== Ccdc90b (Coiled-coil domain-containing protein 90B, mitochondrial), Rattus norvegicus [Q4V897] ==

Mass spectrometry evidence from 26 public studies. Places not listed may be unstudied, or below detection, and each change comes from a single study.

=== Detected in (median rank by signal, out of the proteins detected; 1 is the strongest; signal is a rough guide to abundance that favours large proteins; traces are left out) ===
kidney tubules; no. 1500 of 5900 (1 study)
glomerulus; no. 1900 of 6200 (1 study)
neurointermediate lobe of pituitary; no. 2200 of 7400 (2 studies, 1900 to 2600)
liver; no. 1900 of 4400 (4 studies, 1800 to 3300)
NR8383 cells; no. 2200 of 6000 (1 study)
atrial cardiomyocytes; no. 2000 of 4400 (1 study)
left ventricle; no. 2200 of 5400 (1 study)
spleen; no. 1600 of 2600 (1 study)
heart left ventricle; no. 2000 of 3600 (2 studies, 1600 to 2300)
lateral septum; no. 2000 of 3800 (1 study)
kidney; no. 2400 of 5100 (5 studies, 1500 to 3300)
right atrium; no. 2600 of 5700 (1 study)
bone marrow mesenchymal stromal cells; no. 2900 of 7300 (1 study)
heart; no. 2700 of 6400 (3 studies, 1600 to 3300)
right ventricle; no. 2600 of 5300 (1 study)
left atrium; no. 2600 of 5600 (1 study)
lung; no. 2800 of 6400 (2 studies, 1800 to 3800)
INS-1E cells; no. 4900 of 10000 (1 study)
hippocampus; no. 4500 of 8000 (3 studies, 3400 to 5000)

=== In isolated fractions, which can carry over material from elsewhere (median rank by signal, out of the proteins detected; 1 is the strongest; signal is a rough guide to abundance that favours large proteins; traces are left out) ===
L6 myoblasts, membranes; no. 510 of 6200 (1 study)

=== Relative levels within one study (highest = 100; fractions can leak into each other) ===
angiotumoroids 100, microvascular fragment spheroids 75, tumor cell spheroids 39
fractions of INS-1E cells: membranes 100, whole 67, nucleus 36

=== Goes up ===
angiotumoroid (tumor cells plus microvascular fragments) vs tumor cell spheroid [angiotumoroids of primary rat breast tumor cells co-cultured with adipose-derived microvascular fragments in low-attachment culture vs spheroids of primary rat breast tumor cells grown in low-attachment culture]: 2.3× (n=4)

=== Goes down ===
7-day myotubes vs undifferentiated myoblasts [membrane-enriched fraction of rat L6 myoblast cell line differentiated into myotubes]: 1.3× (n=3)

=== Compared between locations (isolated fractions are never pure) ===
nucleus vs total lysate [Rattus norvegicus INS-1E cells]: 1.7× lower (n=3)